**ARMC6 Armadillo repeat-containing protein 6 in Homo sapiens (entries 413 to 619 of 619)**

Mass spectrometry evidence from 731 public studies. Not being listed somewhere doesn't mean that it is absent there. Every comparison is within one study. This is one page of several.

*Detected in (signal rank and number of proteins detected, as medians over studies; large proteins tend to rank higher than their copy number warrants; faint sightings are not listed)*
  placenta barrier model; #4000 of 7000 (1 study)
  lung; #4500 of 8800 (3 studies, 1900 to 4600)
  aortic smooth muscle cells; #3500 of 5300 (1 study)
  colorectal tumor; #4800 of 10000 (1 study)
  LX-2 cells; #4200 of 7300 (2 studies, 4100 to 4300)
  2-cell embryo; #3800 of 6100 (1 study)
  white matter; #4100 of 6900 (1 study)
  iPSC-derived midbrain dopaminergic neurons; #4100 of 6800 (2 studies, 3500 to 4700)
  A549 cells (Homo sapiens with Human adenovirus C serotype 5); #3800 of 5600 (1 study)
  iPSC-derived retinal pigment epithelium; #4400 of 7600 (1 study)
  patient-derived tumoroids; #4100 of 6600 (1 study)
  iPSC-derived microglia; #4200 of 6700 (2 studies, 3900 to 4400)
  peripheral blood leukemia cells; #3900 of 5700 (2 studies, 3700 to 4000)
  pancreatic neuroendocrine neoplasm; #4300 of 7000 (1 study)
  iPSC-derived macrophages; #5000 of 9100 (1 study)
  vertebra; #4000 of 5700 (1 study)
  brain; #4200 of 6300 (1 study)
  cervical squamous cell carcinoma cells; #4200 of 6300 (1 study)
  bone marrow mesenchymal stromal cells; #4100 of 5800 (1 study)
  pancreatic islets; #4500 of 6900 (1 study)
  pancreatic tumor; #5000 of 8200 (2 studies, 4900 to 5000)
  OV231 cells; #4700 of 7200 (1 study)
  EBC-1 cells; #4600 of 7100 (1 study)
  A549-hACE2 cells (Homo sapiens with Severe acute respiratory syndrome coronavirus 2); #4500 of 6700 (1 study)
  proximal tubular epithelial cells; #4400 of 6400 (1 study)
  KYSE-270 cells; #5100 of 8300 (1 study)
  ARPE-19 cells; #5100 of 8300 (1 study)
  A549-hACE2 cells; #4600 of 6700 (1 study)
  breast; #5000 of 7300 (1 study)
  colon organoids; #5200 of 7500 (1 study)
  hippocampal graft (Homo sapiens with Mus musculus); #5300 of 7600 (1 study)
  SU.86.86 cells; #5500 of 7900 (1 study)
  head and neck squamous cell carcinoma tumor; #6400 of 9200 (1 study)

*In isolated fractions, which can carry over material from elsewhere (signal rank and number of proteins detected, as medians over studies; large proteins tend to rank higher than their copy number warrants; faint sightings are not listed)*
  angular gyrus, Sarkosyl-soluble fraction; #730 of 4000 (1 study)
  MDA-MB-231 cells, cytosol; #950 of 4200 (1 study)
  HEK293 cells, cytosol; #870 of 3500 (1 study)
  MDA-MB-231 cells, nucleus; #1000 of 4600 (1 study)
  K562 cells, NP-40-soluble fraction; #1100 of 5400 (1 study)
  fibroblasts, cytosol; #1400 of 6100 (1 study)
  fibroblasts, cytosol (Homo sapiens with Murine respirovirus); #1500 of 5900 (1 study)
  Huh7 cells, cytoplasm; #1500 of 5700 (1 study)
  HEK293T cells, microsomes; #1600 of 6400 (1 study)
  naive pluripotent stem cells, chromatin; #1600 of 5600 (1 study)
  IMR-90 cells, insoluble fraction; #1900 of 7300 (1 study)

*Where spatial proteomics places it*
  cytosol; U2OS cells, Flp-In 293 cells, HEK293 cells, SGBS preadipocytes, iNeurons, iPSC-CMs, CFBE41o- cells, A549 cells

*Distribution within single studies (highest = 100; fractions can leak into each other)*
  haematopoietic and lymphoid cancer cell lines 100, skin cancer cell lines 61, autonomic ganglia cancer cell lines 54, thyroid cancer cells 52, down to upper aerodigestive tract cancer cell lines 32
  MDA-MB-157 cells 100, BT-20 cells 75, CAL-51 cells 74, MCF7 cells 67, down to T47D cells 51
  induced pluripotent stem cells 100, embryoid bodies 71, foreskin fibroblasts 46
  embryonic stem cells 100, foreskin fibroblasts 61, embryoid bodies 55
  HL-60 cells 100, PLB-985 cells 92, U-937 cells 88, Kasumi-1 cells 86, down to HEL92.1.7 cells 32
  A375 cells 100, G-361 cells 93, SH-4 cells 81, SK-MEL-1 cells 66, down to SK-MEL-3 cells 44
  COR-L24 cells 100, TT cells 94, KYSE-270 cells 32, SU.86.86 cells 23
  Jurkat cells 100, HEK293T cells 92, SK-N-AS cells 84, CAL-33 cells 42
  HEK293T cells 100, RPE1 cells 71, HCT116 cells 64, U2OS cells 57
  Hep3B cells 100, Huh7 cells 91, PLC/PRF/5 cells 80, HLF cells 52, down to SNU-387 cells 22
  Panc 10.05 cells 100, SW1990 cells 62, PANC-1 cells 50, HPAC cells 44, down to AsPC-1 cells 32
  NLF cells 100, NBL-S cells 52, SH-SY5Y cells 50
  fractions of neural stem cells: cytosol 100, whole 81, nucleus 23
  MOLM-16 cells 100, K562 cells 39, NOMO-1 cells 36
  fractions of HEK293T cells: whole 100, microsomes 53, REEP5-positive ER membrane vesicles 22
  fractions of MDA-MB-231 cells: motile vesicles 100, blebbisomes 96, small extracellular vesicles 66, large extracellular vesicles 38

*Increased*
  human A1847 ovarian cancer cells; thalidomide-degrader-resistant vs parental: 1.7x (n=4)
  primary B cells isolated from human peripheral blood and cultured; EBV infection (2 days) vs uninfected: 2.1x (n=3)
  primary B cells isolated from human peripheral blood and cultured; EBV infection (4 days) vs uninfected: 2.2x (n=3)
  primary B cells isolated from human peripheral blood and cultured; EBV infection (7 days) vs uninfected: 2x (n=3)
  primary B cells isolated from human peripheral blood and cultured; EBV infection (14 days) vs uninfected: 1.7x (n=3)
  primary B cells isolated from human peripheral blood and cultured; EBV infection (28 days) vs uninfected: 1.6x (n=3)
  human BT-549 breast cancer cells vs human MCF-10A breast epithelial cells; BT-549 triple-negative breast cancer cells vs non-tumorigenic MCF-10A cells: 8.4x (n=9)
  human Calu-3 cells; SARS-CoV-2 infection (24 h) vs mock: 1.7x (n=3)
  crude chromatin fraction of human HEK293 cells; heat shock vs control: 4.1x (n=3)
  crude chromatin fraction of human HEK293 cells; heat shock followed by recovery vs control: 3x (n=3)
  human induced pluripotent stem cells 201B7 vs human dermal fibroblasts HDF1388 in culture; iPSC 201B7 vs parental dermal fibroblasts: 2.1x (n=3)
  human induced pluripotent stem cells differentiated into keratinocytes in culture; passage 0 vs day 17 of differentiation: 1.6x (n=5)
  human K029A melanoma cells; chronic BRAF-inhibitor resistant vs parental, both DMSO-treated: 1.7x (n=3)
  IL-2 expanded human MAIT cells isolated from blood and cultured; stimulation (anti-CD3/CD28, IL-12, IL-18, 18 h) vs IL-2 only: 1.9x (n=4)
  human MDA-MB-231 triple-negative breast cancer cells; cisplatin-resistant vs cisplatin-sensitive: 1.6x (n=3)
  human MDA-MB-231 breast cancer cells vs human MCF-10A breast epithelial cells; MDA-MB-231 triple-negative breast cancer cells vs non-tumorigenic MCF-10A cells: 15x (n=9)
  primary human myotubes differentiated in culture from skeletal muscle myoblasts in serum-free medium; IGF1 supplementation vs none, day 5 of differentiation: 2.9x (n=4)
  primary human myotubes differentiated in culture from skeletal muscle myoblasts in serum-free medium; IGF1 supplementation vs none, day 8 of differentiation: 2.5x (n=4)
  primary human myotubes differentiated in culture from skeletal muscle myoblasts in serum-free medium; IGF1 supplementation vs none, day 9 of differentiation: 1.9x (n=4)
  primary human myotubes differentiated in culture from skeletal muscle myoblasts in serum-free medium; day 10 vs day 1 of differentiation, with IGF1: 4x (n=4)
  human OV231 ovarian cancer cells; wheldone (1 µM, 24 h) vs DMSO: 1.8x (n=3)
  human induced pluripotent stem cell-derived retinal pigment epithelium monolayers; 48 h after enzymatic dissociation vs undissociated monolayer: 1.4x (n=3)
  human RPTEC/TERT1 renal proximal tubular epithelial cells; FLCN knockout vs FLCN wild-type: quantified only in FLCN knockout (n=3)
  in vitro differentiated human SGBS adipocytes; 10 µM TCBPS vs DMSO (8 days): 1.5x (n=4)

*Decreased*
  human 1BR3-hTERT immortalized fibroblasts; 6 Gy irradiation (48 h) vs untreated, in PBRM1 knockout cells: 1.4x (n=2)
  human A549 cells; PR8 wild-type influenza A virus infection vs mock: 1.6x (n=6)
  human A673 Ewing sarcoma cells; 3D culture vs 2D adherent culture, control shGFP cells: 1.3x (n=3)
  chromatin fraction of human BLaER1 cells; 24 h after induction vs uninduced, both DMSO vehicle: 2.1x (n=3)
  human CD4+ T cells infected in vitro with wild-type HIV-1; tazemetostat vs DMSO, wild-type HIV-1 infection: 1.6x (n=6)
  human cerebral organoids derived from stem cells; day 25 vs day 0 of differentiation: 1.5x (n=4)
  human cerebral organoids derived from stem cells; day 43 vs day 0 of differentiation: 1.4x (n=4)
  human cerebral organoids derived from stem cells; day 70 vs day 0 of differentiation: 1.3x (n=4)
  human cerebral organoids derived from stem cells; day 120 vs day 0 of differentiation: 1.4x (n=4)
  10-week cortical organoids differentiated from human induced pluripotent stem cells vs human induced pluripotent stem cells (UCLiOO017-A-1 line); cortical organoids (IDMA medium) vs undifferentiated iPSCs: 2x (n=3)
  10-week cortical organoids differentiated from human induced pluripotent stem cells vs human induced pluripotent stem cells (UCLiOO017-A-1 line); cortical organoids (BrainPhys medium) vs undifferentiated iPSCs: 1.7x (n=3)
  human cultured cell line; 17-AAG vs DMSO, in wild-type cells: 1.9x (n=3)
  human cultured cell line; 17-AAG vs DMSO, in CHIP knockout cells: 1.9x (n=3)
  embryoid bodies differentiated from human hi12 iPSCs vs human hi12 induced pluripotent stem cells; embryoid bodies vs iPSCs: 1.4x (n=3)
  embryoid bodies differentiated from human H9 embryonic stem cells vs human H9 embryonic stem cells; embryoid body differentiation vs undifferentiated stem cells: 1.5x (n=3)
  embryoid bodies differentiated from human HS980 embryonic stem cells vs human HS980 embryonic stem cells; embryoid body differentiation vs undifferentiated stem cells: 1.8x (n=3)
  human EW-7 Ewing sarcoma cells with doxycycline-inducible EWSR1-FLI1 shRNA; doxycycline-induced EWSR1-FLI1 knockdown vs untreated: 1.6x (n=3)
  human GSC456 glioblastoma stem cells; YRDC knockdown vs control knockdown, both in high threonine medium: 1.4x (n=4)
  human HCT116 colorectal cancer cells; CSC-enriched spheroids in serum-free 3D culture vs adherent parental cells in serum-containing medium: 3.3x (n=3)
  human HEK293 cells; MRPS27 knockout vs wild type: 3x (n=4)
  human HEK293T cells; chronic heat stress 39 °C for 1 day vs 37 °C, wild type: 1.6x (n=3)
  human HEK293T cells; chronic heat stress 39 °C for 4 days vs 37 °C, wild type: 2x (n=3)
  human HEK293T cells; chronic heat stress 39 °C for 1 day vs 37 °C, Hsp90α knockout: 2.3x (n=3)
  human HEK293T cells; chronic heat stress 39 °C for 4 days vs 37 °C, Hsp90α knockout: 2.2x (n=3); this study has 2 more such comparisons
  human induced pluripotent stem cells undergoing hepatogenic differentiation; day 12 of hepatogenic differentiation vs day 0 undifferentiated: 5x (n=4)
  human HFFF-TERT telomerase-immortalised foreskin fibroblasts; MVA infection with cytosine arabinoside (18 h) vs mock-infected: 1.3x (n=2)
  human HL-60 acute myeloid leukemia cells; venetoclax-azacitidine resistant subline vs parental: 1.5x (n=4)
  human HT-1080 fibrosarcoma cells; elesclomol with CuCl2 vs vehicle (DMSO): 1.5x (n=3)
  human HT-1080 cells; PSTK knockout vs wild type, both treated with BSO: 2.6x (n=5)
  human HT29 colorectal cancer cells; PHD2 and GSTP1 double knockout vs control: 1.6x (n=3)
  human imBMEP-A immortalized bone marrow erythroid progenitor cells; day 7 vs day 0 of differentiation: 20x (n=8)
  proliferative early-passage human IMR90 lung fibroblasts; DMAG-17 (3 days) vs untreated: 1.7x (n=3)
  induced hepatocytes differentiated from human iPSCs in culture vs human induced pluripotent stem cells; induced hepatocytes vs iPSCs, both control: 4.1x (n=5)
  H9 human embryonic stem cells differentiating into induced neurons by NGN2 induction; day 1 vs day 0 of neuronal differentiation: 1.7x (n=2)
  H9 human embryonic stem cells differentiating into induced neurons by NGN2 induction; day 2 vs day 0 of neuronal differentiation: 2.3x (n=2)
  H9 human embryonic stem cells differentiating into induced neurons by NGN2 induction; day 4 vs day 0 of neuronal differentiation: 2.5x (n=2)
  H9 human embryonic stem cells differentiating into induced neurons by NGN2 induction; day 6 vs day 0 of neuronal differentiation: 2.6x (n=2); this study has 3 more such comparisons
  human iPSC-derived NGN2-induced glial-free excitatory neurons (igNeurons) differentiated from iPSCs; 9 days of differentiation vs undifferentiated iPSCs: 2.8x (n=3)
  human iPSC-derived NGN2-induced glial-free excitatory neurons (igNeurons) differentiated from iPSCs; day 40 neurons vs undifferentiated iPSCs: 3.1x (n=3)
  laser-microdissected inner epidermis (excluding stratum corneum) of human skin biopsies; lesional vs non-lesional skin of psoriasis patients: 2x (n=8)
  human iPSC-derived cardiomyocytes; day 60 vs day 5 of maturation, wild type: 2.1x (n=3)
  human iPSC-derived cardiomyocytes; day 60 vs day 5 of maturation, cTnC D65A mutant: 3.6x (n=3)
  human induced pluripotent stem cells differentiated into keratinocytes in culture; day 17 of differentiation vs day 0: 2.6x (n=5)
  human KOLF2.1J iPSCs differentiated into neurons in culture; day 3 of neuronal differentiation vs undifferentiated iPSCs: 2.8x (n=5)
  human KOLF2.1J iPSCs differentiated into neurons in culture; day 7 of neuronal differentiation vs undifferentiated iPSCs: 3.2x (n=5)
  human KOLF2.1J iPSCs differentiated into neurons in culture; day 10 of neuronal differentiation vs undifferentiated iPSCs: 2.2x (n=5)
  human KOLF2.1J iPSCs differentiated into neurons in culture; day 14 of neuronal differentiation vs undifferentiated iPSCs: 2.3x (n=5); this study has 2 more such comparisons
  human NGN3-inducible iPSC-derived neurons (NGN3m line) differentiated in culture; day 1 vs day 0 of doxycycline-induced NGN3 differentiation: 1.6x (n=3)
  human NGN3-inducible iPSC-derived neurons (NGN3m line) differentiated in culture; day 3 vs day 0 of doxycycline-induced NGN3 differentiation: 1.7x (n=3)
  human NGN3-inducible iPSC-derived neurons (NGN3m line) differentiated in culture; day 5 vs day 0 of doxycycline-induced NGN3 differentiation: 1.9x (n=3)
  human Ff-I01 iPSCs differentiated into hepatocyte-like cells in 2D culture; day 7 of differentiation vs day 0 iPSCs: 1.6x (n=3)
  human Ff-I01 iPSCs differentiated into hepatocyte-like cells in 2D culture; day 9 of differentiation vs day 0 iPSCs: 2.2x (n=3)
  human Ff-I01 iPSCs differentiated into hepatocyte-like cells in 2D culture; day 11 of differentiation vs day 0 iPSCs: 3.1x (n=3)
  human Ff-I01 iPSCs differentiated into hepatocyte-like cells in 2D culture; day 13 of differentiation vs day 0 iPSCs: 3x (n=3); this study has 2 more such comparisons
  human jejunal enteroids derived from adult stem cells; apical-out suspension culture vs Matrigel culture, both in differentiation medium for 6 days: 3.1x (n=4)
  human K562 cells with SNORD127 gene inactivated; PMA vs untreated, in SNORD127-inactivated cells: 1.6x (n=3)
  human K562 cells with SNORD98 gene inactivated; PMA vs untreated, in SNORD98-inactivated cells: 1.7x (n=4)
  human K562 cells with SNORD91A gene inactivated; PMA vs untreated, in SNORD91A-inactivated cells: 1.7x (n=4)
  NP-40-soluble proteins of human K562 cells; heat shock (2 h recovery) vs mock shock: 1.4x (n=3)
  NP-40-soluble proteins of human K562 cells; heat shock (3 h recovery) vs mock shock: 1.3x (n=3)
  immortalized human KM155C25 skeletal muscle satellite cells; differentiation day 2 (48 h) vs proliferating myoblasts (day -1): 1.3x (n=3)
  human LUHMES cells differentiated towards neurons in culture; day 15 of differentiation vs day 0, wild type: 3.1x (n=3)
  human MCF7 breast cancer cells; miR-200c knockout vs wild type, both treated with 5 µM doxorubicin for 6 h: 1.5x (n=3)
  human MCF7 breast cancer cells; long-term estrogen-deprived (LTED) vs parental, both serum-starved and unstimulated: 2.6x (n=3)
  human MCF7 breast cancer cells; long-term estrogen-deprived (LTED) cells in their own estrogen-free medium vs parental cells in normal medium: 3x (n=3)
  human MCF7 breast cancer cells; long-term estrogen deprivation vs parental regular medium: 3.2x (n=3)
  human MDA-MB-231 breast cancer cells; palbociclib (7 days) vs DMSO, in serum-containing medium: 1.5x (n=2)
  human high-grade serous ovarian cancer cells; MEK inhibitor (72 h) vs DMSO: 1.5x (n=3)
  human PaTu-8902 pancreatic cancer cells; 5 uM brequinar (24 h) vs DMSO: 1.4x (n=3)
  human PaTu-8902 pancreatic cancer cells; 500 nM brequinar (7 days) vs DMSO: 1.5x (n=3)
  human PaTu-8902 pancreatic cancer cells; 5 uM brequinar (7 days) vs DMSO: 1.3x (n=3)
  human RD-ES Ewing sarcoma cells with doxycycline-inducible EWSR1-FLI1 shRNA; doxycycline-induced EWSR1-FLI1 knockdown vs untreated: 1.6x (n=3)
  human ReNcell neural stem cells differentiated into neurons; day 3 vs day 0 of neuronal induction, 2D culture: 1.7x (n=2)
  human ReNcell neural stem cells differentiated into neurons; day 8 vs day 0 of neuronal induction, 2D culture: 1.9x (n=2)
  human ReNcell neural stem cells differentiated into neurons; day 18 vs day 0 of neuronal induction, 2D culture: 1.6x (n=2)
  in vitro differentiated human SGBS adipocytes; 10 µM TBBPA vs DMSO (8 days): 3x (n=4)
  in vitro differentiated human SGBS adipocytes; 10 µM TCBPA vs DMSO (8 days): 1.6x (n=4)
  human SH-SY5Y neuroblastoma cells; retinoic acid in 10% FBS for 6 days vs undifferentiated: 3.9x (n=3)
  human SH-SY5Y neuroblastoma cells; retinoic acid then retinoic acid plus TPA in 10% FBS for 6 days vs undifferentiated: 3.4x (n=3)
  human SH-SY5Y neuroblastoma cells; retinoic acid in 3% FBS for 6 days vs undifferentiated: 2.5x (n=3)
  human SH-SY5Y neuroblastoma cells; retinoic acid then retinoic acid plus TPA in 3% FBS for 6 days vs undifferentiated: 2.6x (n=3)
  patient-derived SU-DIPGXIII diffuse midline glioma cells; FB23-2 (8 µM, 24 h) vs DMSO: 2x (n=3)
  human SW620 colorectal adenocarcinoma cells vs human SW480 colorectal adenocarcinoma cells; SW620 vs SW480 cells: 1.4x (n=3)
  PMA-differentiated human THP-1 macrophages vs human THP-1 cells; PMA-differentiated M0 macrophages vs undifferentiated THP-1 monocytes: 2.1x (n=3)
  human naive pluripotent stem cells differentiated in 2D culture toward trophectoderm; 2% DMSO vs N2B27 medium without DMSO: 2.3x
  human U2OS cells; EL133 vs DMSO: 2x (n=4)
  human U2OS cells; EL133 vs Bardoxolone: 1.5x (n=4)

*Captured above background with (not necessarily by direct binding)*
  tagged-bait pull-downs from human Flp-In T-REx 293 cells; ADAR1 p150 EAA mutant bait vs GFP control bait, no interferon: 2.6x (n=3)
  GFP-Trap pull-downs from human HEK-293 T-REx Flp-In cells; GFP-METTL9 pull-down vs GFP alone: 39x (n=3)
  pull-downs from the cytoplasmic fraction of DSP-crosslinked human HEK293-F cells; anti-CCT3 IP vs mock IgG IP, cytoplasmic fraction: quantified only in cytoplasm CCT3 (n=4)
  Strep/FLAG-tag pull-downs from human HEK293T cells; IFT88 pull-down vs RAF1 control pull-down, in TTC30A/B double knockout cells: quantified only in double-KO IFT88 (n=4)
  streptavidin pull-downs of biotinylated proteins from human HEK293T cells transiently expressing APEX2 fusion proteins; GPER1-APEX2 with estradiol vs APEX2-NES control: 2.6x (n=3)
  anti-myc pull-downs from human HEK293T cells; EMC1-myc (Bpa variants) pull-down vs empty vector control: 2.9x (n=4)
  anti-Flag pull-downs from human HEK293T cells; Flag-p62 pull-down vs empty vector pull-down: quantified only in Flag-p62 (n=3)
  anti-FLAG pull-downs from human Huh7 cells; ATG7(2) pull-down vs uninduced control pull-down: 2.2x (n=3)
  anti-FLAG pull-downs from human Huh7 cells expressing FLAG-tagged dengue virus envelope protein; E273T envelope pull-down vs control pull-down: 8.9x (n=3)
  anti-FLAG pull-downs from human MDA-MB-231 cells; Flag-UBL3 pull-down vs Flag empty vector: 6.8x (n=3)
  streptavidin pull-downs from human cells with doxycycline-induced NRAS Q61R expression after 14 days of senescence induction; 673A-MA probe pull-down vs DMSO no-probe control: quantified only in 673A-MA probe (n=4)

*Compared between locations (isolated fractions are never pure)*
  Homo sapiens; embryonal carcinoma cells vs foreskin fibroblasts: quantified only in EC cells (n=3)
  Homo sapiens; cancer-associated fibroblasts vs cancer cell lines: 1.7x lower (n=3)
  Homo sapiens CD4+ T cells; nucleus vs cytosol, resting cells: 3.9x lower (n=3)
  Homo sapiens CD4+ T cells; membrane/organelle fraction vs cytosol, resting cells: 3.1x lower (n=3)
  Homo sapiens; fibroblasts vs iPSCs: 2.2x lower (n=3)
  Homo sapiens; foreskin fibroblasts vs H9 embryonic stem cells: 1.4x lower (n=3)
  Homo sapiens; foreskin fibroblasts vs HS980 embryonic stem cells: 1.6x lower (n=3)
  Homo sapiens; HCT116 vs HCT15 cells, both with BSA vehicle: 1.6x lower (n=6)
  Homo sapiens HEK293F cells; nuclear fraction vs cytoplasmic fraction: 2.9x lower (n=4)
  human HEK293T cells expressing cleavable epitope-tagged REEP5; microsomes vs cell lysate: 2.1x lower (n=3)
  Homo sapiens; HT-29 cells vs iPSCs: 1.6x lower (n=3)
  Homo sapiens iPSC-derived cortical neurons; neurites vs somata, wild-type ZNF804A: 1.9x higher (n=5)
  Homo sapiens; KURAMOCHI vs OVSAHO cells: 4.7x lower (n=6)
  extracellular vesicles from human MDA-MB-231 breast cancer cells; MoVes vs small EVs: 1.6x higher (n=3)
  human neural stem cells; nucleus vs whole cell input: 2.9x lower (n=4)
  human neural stem cells; nucleus vs cytosol: 3.8x lower (n=4)
  Homo sapiens; PC3 vs 22RV1 cells, both vehicle controls in full medium: 4x higher (n=2)
  Homo sapiens; RKO cells vs iPSCs: 1.5x lower (n=3)

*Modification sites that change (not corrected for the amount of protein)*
  K122 ubiquitination (GlyGly-Lys) (Q6NXE6): human A549-ACE2 cells; SARS-CoV-2 infection (24 h) vs mock: quantified only in SARS-CoV-2 24 h (n=4)
  K122 acetylation (Q6NXE6): human HAP1 cells; MS-275 (3 µM, 24 h) vs untreated: 1.3x lower (n=3)
  K122 acetylation (Q6NXE6): human HAP1 cells; HDAC3 knockout with catalytically inactive HDAC3 vs wild type: 1.8x lower (n=3)
  K208 acetylation (Q6NXE6): human HAP1 cells; HDAC3 knockout with catalytically inactive HDAC3 vs wild type: 1.4x lower (n=3)
  K345 ubiquitination (GlyGly-Lys) (Q6NXE6): human A549-ACE2 cells; SARS-CoV-2 infection (24 h) vs mock: quantified only in SARS-CoV-2 24 h (n=4)